Clostridioides difficile Small ribosomal subunit protein bS21 (rpsU)

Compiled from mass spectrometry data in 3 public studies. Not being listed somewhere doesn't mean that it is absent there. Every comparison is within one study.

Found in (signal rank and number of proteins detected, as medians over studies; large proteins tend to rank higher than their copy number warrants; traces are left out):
* cultured cells [no. 66 of 1600 (3 studies, 32 to 190)]
* cultured cells (Clostridioides difficile with Agathobacter rectalis) [no. 98 of 1700 (1 study)]

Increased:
* co-culture with Agathobacter rectalis vs mono-culture [Clostridioides difficile 630 grown anaerobically in mGAM medium]: 2.4-fold (n=4)